**Proteins in the 1% SDS-insoluble fraction of wild-type human U2OS osteosarcoma cells [1-250 of 1001]**

Wild-type U2OS osteosarcoma cells, the parental line used to make ATM knockouts, were grown for 72 hours. Proteins that stayed insoluble through a differential detergent fractionation, ending in 1% SDS, were dissolved in urea and measured. The pellet is meant to capture aggregated or highly insoluble material, not the whole proteome.

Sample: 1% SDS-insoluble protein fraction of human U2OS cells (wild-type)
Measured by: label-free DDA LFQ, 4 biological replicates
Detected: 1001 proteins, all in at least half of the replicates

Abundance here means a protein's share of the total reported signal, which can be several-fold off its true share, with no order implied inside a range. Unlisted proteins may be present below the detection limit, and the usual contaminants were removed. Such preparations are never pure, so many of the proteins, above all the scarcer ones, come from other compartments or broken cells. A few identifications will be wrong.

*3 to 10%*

| gene | description |
| --- | --- |
| ACTG1 | Actin, cytoplasmic 2 |
| CEP131 | Centrosomal protein of 131 kDa |
| FN1 | Fibronectin |
| TUBA1B | Tubulin alpha-1B chain |
| TUBB4B | Tubulin beta-4B chain |

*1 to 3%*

| gene name | protein name |
| --- | --- |
| EEF1A1/EEF1A1P5 | Elongation factor 1-alpha 1 |
| H4C1 | Histone H4 |
| HSP90AB1 | Heat shock protein HSP 90-beta |
| PCM1 | Pericentriolar material 1 protein |
| PLEC | Plectin |
| RPL15 | Large ribosomal subunit protein eL15 |
| VIM | Vimentin |

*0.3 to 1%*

| gene | protein |
| --- | --- |
| ANXA2/ANXA2P2 | Annexin A2 |
| CEP152 | Centrosomal protein of 152 kDa |
| CLTC | Clathrin heavy chain 1 |
| DDX5 | Probable ATP-dependent RNA helicase DDX5 |
| DHRS2 | Dehydrogenase/reductase SDR family member 2, mitochondrial |
| EEF2 | Elongation factor 2 |
| EIF4A1 | Eukaryotic initiation factor 4A-I |
| FASN | Fatty acid synthase |
| FLNA | Filamin-A |
| FLNC | Filamin-C |
| GAPDH | Glyceraldehyde-3-phosphate dehydrogenase |
| H1-2 | Histone H1.2 |
| H2AC18/H2AC20 | Histone H2A type 2-A |
| H2BC9/H2BC18 | Histone H2B type 1-H |
| H3C15 | Histone H3.2 |
| HNRNPA2B1 | Heterogeneous nuclear ribonucleoproteins A2/B1 |
| HNRNPM | Heterogeneous nuclear ribonucleoprotein M |
| HNRNPU | Heterogeneous nuclear ribonucleoprotein U |
| HSPA8 | Heat shock cognate 71 kDa protein |
| HSPA9 | Stress-70 protein, mitochondrial |
| HSPB1 | Heat shock protein beta-1 |
| KIF23 | Kinesin-like protein KIF23 |
| LGALS1 | Galectin-1 |
| LRPPRC | Leucine-rich PPR motif-containing protein, mitochondrial |
| MYH9 | Myosin-9 |
| NPM1 | Nucleophosmin |
| PCBP1 | Poly(rC)-binding protein 1 |
| PCNT | Pericentrin |
| PKM | Pyruvate kinase PKM |
| PRDX1 | Peroxiredoxin-1 |
| PRKDC | DNA-dependent protein kinase catalytic subunit |
| RBM39 | RNA-binding protein 39 |
| RPL13 | Large ribosomal subunit protein eL13 |
| RPL32 | Large ribosomal subunit protein eL32 |
| RPS27A/UBB/UBC | Ubiquitin-ribosomal protein eS31 fusion protein |
| RPS4X | Small ribosomal subunit protein eS4, X isoform |
| SLC25A5 | ADP/ATP translocase 2 |
| SRSF1 | Serine/arginine-rich splicing factor 1 |
| SRSF3 | Serine/arginine-rich splicing factor 3 |
| TUBB | Tubulin beta chain |
| TUFM | Elongation factor Tu, mitochondrial |

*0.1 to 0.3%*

| gene name | name |
| --- | --- |
| ACTC1/ACTA1/ACTG2/… | Actin, alpha cardiac muscle 1 |
| AHNAK | Neuroblast differentiation-associated protein AHNAK |
| AKAP9 | A-kinase anchor protein 9 |
| ALDH18A1 | Delta-1-pyrroline-5-carboxylate synthase |
| ANXA1 | Annexin A1 |
| ATP5F1A | ATP synthase F(1) complex subunit alpha, mitochondrial |
| CAD | Multifunctional protein CAD |
| CCDC14 | Coiled-coil domain-containing protein 14 |
| CCN1 | CCN family member 1 |
| CCT8 | T-complex protein 1 subunit theta |
| CDK5RAP2 | CDK5 regulatory subunit-associated protein 2 |
| CEP128 | Centrosomal protein of 128 kDa |
| CEP135 | Centrosomal protein of 135 kDa |
| CEP192 | Centrosomal protein of 192 kDa |
| CEP250 | Centrosome-associated protein CEP250 |
| CFL1 | Cofilin-1 |
| CIT | Citron Rho-interacting kinase |
| CKAP5 | Cytoskeleton-associated protein 5 |
| COL4A1 | Collagen alpha-1(IV) chain |
| COL4A2 | Collagen alpha-2(IV) chain |
| CSE1L | Exportin-2 |
| CTPS1 | CTP synthase 1 |
| DDX39B | Spliceosome RNA helicase DDX39B |
| DDX3X/DDX3Y | ATP-dependent RNA helicase DDX3X |
| DDX46 | Probable ATP-dependent RNA helicase DDX46 |
| DEK | Protein DEK |
| DHX9 | ATP-dependent RNA helicase A |
| DYNC1H1 | Cytoplasmic dynein 1 heavy chain 1 |
| FDXR | NADPH:adrenodoxin oxidoreductase, mitochondrial |
| FUS | RNA-binding protein FUS |
| G6PD | Glucose-6-phosphate 1-dehydrogenase |
| GART | Trifunctional purine biosynthetic protein adenosine-3 |
| GCN1 | Stalled ribosome sensor GCN1 |
| GLS | Glutaminase kidney isoform, mitochondrial |
| GNAI2 | Guanine nucleotide-binding protein G(i) subunit alpha-2 |
| H1-1 | Histone H1.1 |
| H2AZ2/H2AZ1 | Histone H2A.V |
| H2BC17 | Histone H2B type 1-O |
| HADHA | Trifunctional enzyme subunit alpha, mitochondrial |
| HADHB | Trifunctional enzyme subunit beta, mitochondrial |
| HNRNPA1/HNRNPA1L2 | Heterogeneous nuclear ribonucleoprotein A1 |
| HNRNPA3 | Heterogeneous nuclear ribonucleoprotein A3 |
| HNRNPC | Heterogeneous nuclear ribonucleoproteins C1/C2 |
| HNRNPF | Heterogeneous nuclear ribonucleoprotein F |
| HNRNPH1 | Heterogeneous nuclear ribonucleoprotein H |
| HNRNPK | Heterogeneous nuclear ribonucleoprotein K |
| HNRNPL | Heterogeneous nuclear ribonucleoprotein L |
| HSD17B10 | 3-hydroxyacyl-CoA dehydrogenase type-2 |
| HSPA1B/HSPA1A | Heat shock 70 kDa protein 1B |
| HSPD1 | 60 kDa heat shock protein, mitochondrial |
| IMPDH2 | Inosine-5'-monophosphate dehydrogenase 2 |
| KIF14 | Kinesin-like protein KIF14 |
| KPNB1 | Importin subunit beta-1 |
| KRT8 | Keratin, type II cytoskeletal 8 |
| LMNA | Prelamin-A/C |
| LMNB1 | Lamin-B1 |
| LTBP4 | Latent-transforming growth factor beta-binding protein 4 |
| LUC7L2 | Putative RNA-binding protein Luc7-like 2 |
| MAGEA4 | Melanoma-associated antigen 4 |
| MATR3 | Matrin-3 |
| MCM7 | DNA replication licensing factor MCM7 |
| MIB1 | E3 ubiquitin-protein ligase MIB1 |
| MTHFD1 | C-1-tetrahydrofolate synthase, cytoplasmic |
| MYO1C | Unconventional myosin-Ic |
| NCL | Nucleolin |
| NIN | Ninein |
| NONO | Non-POU domain-containing octamer-binding protein |
| OAT | Ornithine aminotransferase, mitochondrial |
| ODF2 | Outer dense fiber protein 2 |
| PABPC1/PABPC3 | Polyadenylate-binding protein 1 |
| PCBP2 | Poly(rC)-binding protein 2 |
| PHGDH | D-3-phosphoglycerate dehydrogenase |
| PPIA | Peptidyl-prolyl cis-trans isomerase A |
| PRPF40A | Pre-mRNA-processing factor 40 homolog A |
| RACGAP1 | Rac GTPase-activating protein 1 |
| RACK1 | Small ribosomal subunit protein RACK1 |
| RAN | GTP-binding nuclear protein Ran |
| RBM14 | RNA-binding protein 14 |
| RBM25 | RNA-binding protein 25 |
| RBMX | RNA-binding motif protein, X chromosome |
| RPL10 | Large ribosomal subunit protein uL16 |
| RPL11 | Large ribosomal subunit protein uL5 |
| RPL18 | Large ribosomal subunit protein eL18 |
| RPL18A | Large ribosomal subunit protein eL20 |
| RPL23 | Large ribosomal subunit protein uL14 |
| RPL31 | Large ribosomal subunit protein eL31 |
| RPL38 | Large ribosomal subunit protein eL38 |
| RPL4 | Large ribosomal subunit protein uL4 |
| RPS11 | Small ribosomal subunit protein uS17 |
| RPS14 | Small ribosomal subunit protein uS11 |
| RPS15A | Small ribosomal subunit protein uS8 |
| RPS16 | Small ribosomal subunit protein uS9 |
| RPS27 | Small ribosomal subunit protein eS27 |
| RPS3 | Small ribosomal subunit protein uS3 |
| RPS3A | Small ribosomal subunit protein eS1 |
| RPS5 | Small ribosomal subunit protein uS7 |
| S100A9 | Protein S100-A9 |
| SFPQ | Splicing factor, proline- and glutamine-rich |
| SHMT2 | Serine hydroxymethyltransferase, mitochondrial |
| SRRM2 | Serine/arginine repetitive matrix protein 2 |
| SRSF7 | Serine/arginine-rich splicing factor 7 |
| SUB1 | Activated RNA polymerase II transcriptional coactivator p15 |
| TCOF1 | Treacle protein |
| THBS1 | Thrombospondin-1 |
| TLN1 | Talin-1 |
| TUBA1A | Tubulin alpha-1A chain |
| TUBB6 | Tubulin beta-6 chain |
| TUBB8 | Tubulin beta-8 chain |
| XRCC5 | X-ray repair cross-complementing protein 5 |
| XRCC6 | X-ray repair cross-complementing protein 6 |

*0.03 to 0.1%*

| gene name | description |
| --- | --- |
| ACADVL | Very long-chain specific acyl-CoA dehydrogenase, mitochondrial |
| ACO2 | Aconitate hydratase, mitochondrial |
| AHCY | Adenosylhomocysteinase |
| ALDH7A1 | Alpha-aminoadipic semialdehyde dehydrogenase |
| ALYREF | THO complex subunit 4 |
| BCLAF1 | Bcl-2-associated transcription factor 1 |
| CAV1 | Caveolin-1 |
| CCT3 | T-complex protein 1 subunit gamma |
| CCT4 | T-complex protein 1 subunit delta |
| CDK1 | Cyclin-dependent kinase 1 |
| CEP350 | Centrosome-associated protein 350 |
| CEP63 | Centrosomal protein of 63 kDa |
| COPA | Coatomer subunit alpha |
| CS | Citrate synthase, mitochondrial |
| DDX17 | Probable ATP-dependent RNA helicase DDX17 |
| DDX21 | Nucleolar RNA helicase 2 |
| EDIL3 | EGF-like repeat and discoidin I-like domain-containing protein 3 |
| EEF1G | Elongation factor 1-gamma |
| EIF2S1 | Eukaryotic translation initiation factor 2 subunit 1 |
| EIF4G1 | Eukaryotic translation initiation factor 4 gamma 1 |
| EIF5A/EIF5AL1 | Eukaryotic translation initiation factor 5A-1 |
| EIF5B | Eukaryotic translation initiation factor 5B |
| ENO1 | Alpha-enolase |
| EPRS1 | Bifunctional glutamate/proline--tRNA ligase |
| ETFA | Electron transfer flavoprotein subunit alpha, mitochondrial |
| ETFB | Electron transfer flavoprotein subunit beta |
| FABP5 | Fatty acid-binding protein 5 |
| FBL | rRNA 2'-O-methyltransferase fibrillarin |
| FEN1 | Flap endonuclease 1 |
| FSCN1 | Fascin |
| FXR1 | RNA-binding protein FXR1 |
| H1-0 | Histone H1.0 |
| H1-10 | Histone H1.10 |
| HMGN2 | Non-histone chromosomal protein HMG-17 |
| HNRNPH3 | Heterogeneous nuclear ribonucleoprotein H3 |
| HNRNPR | Heterogeneous nuclear ribonucleoprotein R |
| HSP90AA1 | Heat shock protein HSP 90-alpha |
| HSPH1 | Heat shock protein 105 kDa |
| KIF4A | Chromosome-associated kinesin KIF4A |
| KPNA2 | Importin subunit alpha-1 |
| LYZ | Lysozyme C |
| MAGED2 | Melanoma-associated antigen D2 |
| MAP4 | Microtubule-associated protein 4 |
| MTHFD1L | Monofunctional C1-tetrahydrofolate synthase, mitochondrial |
| NES | Nestin |
| NOLC1 | Nucleolar and coiled-body phosphoprotein 1 |
| NOP56 | Nucleolar protein 56 |
| NUMA1 | Nuclear mitotic apparatus protein 1 |
| OFD1 | Centriole and centriolar satellite protein OFD1 |
| PAICS | Bifunctional phosphoribosylaminoimidazole carboxylase/phosphoribosylaminoimidazole succinocarboxamide synthetase |
| PKP1 | Plakophilin-1 |
| PPP1CA | Serine/threonine-protein phosphatase PP1-alpha catalytic subunit |
| PRPF38A | Pre-mRNA-splicing factor 38A |
| PRPF38B | Pre-mRNA-splicing factor 38B |
| PSMC2 | 26S proteasome regulatory subunit 7 |
| PSMC6 | 26S proteasome regulatory subunit 10B |
| PSMD2 | 26S proteasome non-ATPase regulatory subunit 2 |
| RPL14 | Large ribosomal subunit protein eL14 |
| RPL17 | Large ribosomal subunit protein uL22 |
| RPL24 | Large ribosomal subunit protein eL24 |
| RPL27A | Large ribosomal subunit protein uL15 |
| RPL3 | Large ribosomal subunit protein uL3 |
| RPL30 | Large ribosomal subunit protein eL30 |
| RPL34 | Large ribosomal subunit protein eL34 |
| RPL39P5/RPL39 | Putative ribosomal protein eL39-like 5 |
| RPL7 | Large ribosomal subunit protein uL30 |
| RPL7A | Large ribosomal subunit protein eL8 |
| RPS12 | Small ribosomal subunit protein eS12 |
| RPS2 | Small ribosomal subunit protein uS5 |
| RPS20 | Small ribosomal subunit protein uS10 |
| RPS6 | Small ribosomal subunit protein eS6 |
| RPS8 | Small ribosomal subunit protein eS8 |
| RPS9 | Small ribosomal subunit protein uS4 |
| RTCB | RNA-splicing ligase RtcB homolog |
| S100A8 | Protein S100-A8 |
| SNRNP70 | U1 small nuclear ribonucleoprotein 70 kDa |
| SRRM1 | Serine/arginine repetitive matrix protein 1 |
| SRSF11 | Serine/arginine-rich splicing factor 11 |
| SRSF6 | Serine/arginine-rich splicing factor 6 |
| STAT1 | Signal transducer and activator of transcription 1-alpha/beta |
| TAGLN2 | Transgelin-2 |
| TCP1 | T-complex protein 1 subunit alpha |
| TOP1 | DNA topoisomerase 1 |
| TUBA1C | Tubulin alpha-1C chain |
| TYMS | Thymidylate synthase |
| U2SURP | U2 snRNP-associated SURP motif-containing protein |
| UBA1 | Ubiquitin-like modifier-activating enzyme 1 |

Cytoplasmic actin and tubulins lead the list, together with fibronectin, plectin and filamins, which are polymeric or matrix proteins that resist detergent. Centriolar satellite and centrosome proteins (CEP131, PCM1, CEP152, pericentrin) are also prominent.